## Rattus norvegicus Methylsterol monooxygenase 1 (Msmo1)

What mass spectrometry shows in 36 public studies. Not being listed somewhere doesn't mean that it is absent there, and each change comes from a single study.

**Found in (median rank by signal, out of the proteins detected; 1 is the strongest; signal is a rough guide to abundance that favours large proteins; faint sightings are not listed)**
  cultured neuronal cells; no. 470 of 6300 (1 study)
  PC12 cells; no. 620 of 3600 (1 study)
  INS-1E cells; no. 2100 of 10000 (1 study)
  primary hepatocytes; no. 1100 of 2200 (1 study)
  spinal cord; no. 1700 of 5500 (4 studies, 1000 to 3800)
  INS-1 cells; no. 1600 of 4600 (1 study)
  oligodendrocyte precursor cells; no. 1400 of 3400 (1 study)
  hippocampus; no. 2600 of 8000 (3 studies, 2600 to 4100)
  bone marrow mesenchymal stromal cells; no. 2600 of 7300 (1 study)
  prostate; no. 2000 of 3900 (1 study)
  astrocytes; no. 2000 of 3700 (1 study)
  INS-1 832/13 cells; no. 1900 of 3200 (1 study)
  cardiac fibroblasts; no. 1800 of 2800 (1 study)
  cardiomyocytes; no. 1900 of 3000 (1 study)
  trigeminal ganglion; no. 2700 of 4800 (1 study)
  medial amygdala; no. 2600 of 4500 (1 study)
  frontal cortex; no. 3100 of 5800 (2 studies, 1800 to 4400)
  atrial cardiomyocytes; no. 2800 of 4400 (1 study)
  liver; no. 2800 of 4600 (3 studies, 1400 to 2900)
  NR8383 cells; no. 3300 of 6000 (1 study)
  neurointermediate lobe of pituitary; no. 4400 of 7000 (1 study)
  heart primordium; no. 4700 of 7200 (1 study)
  primitive heart tube; no. 4800 of 7100 (1 study)

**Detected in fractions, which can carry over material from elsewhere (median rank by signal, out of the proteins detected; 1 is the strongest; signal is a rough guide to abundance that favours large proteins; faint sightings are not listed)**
  INS-1E cells, membranes; no. 710 of 9300 (1 study)
  liver, microsomes; no. 760 of 5400 (1 study)
  INS-1E cells, nucleus; no. 2500 of 9300 (1 study)

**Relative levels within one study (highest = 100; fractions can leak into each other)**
  angiotumoroids 100, tumor cell spheroids 65, microvascular fragment spheroids 20
  fractions of INS-1E cells: membranes 100, whole 28, nucleus 21

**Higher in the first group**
  angiotumoroids of primary rat breast tumor cells co-cultured with adipose-derived microvascular fragments in low-attachment culture vs spheroids of rat adipose-derived microvascular fragments grown in low-attachment culture | angiotumoroid (tumor cells plus microvascular fragments) vs microvascular fragment spheroid | 5.1-fold (n=4)
  colonic epithelial cells isolated from male Wistar Munich rats | bile acid diet (1% w/w, 10 days) vs control diet | 1.7-fold (n=5)
  lung tissue of rats | 24 h after oleic acid vs before treatment | 1.7-fold (n=3)

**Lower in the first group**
  membrane-enriched fraction of rat L6 myoblast cell line differentiated into myotubes | 7-day myotubes vs undifferentiated myoblasts | 1.4-fold (n=3)
  liver of rats | ZSF1 obese HFpEF vs WKY control | 2-fold (n=5)
  primary cells from DMBA-induced mammary tumours of female Wistar rats, expanded in culture | 3D spheroid culture vs 2D monolayer culture | 1.6-fold (n=5)

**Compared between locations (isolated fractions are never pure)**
  Rattus norvegicus INS-1E cells | membrane fraction vs total lysate | 2.9-fold higher (n=3)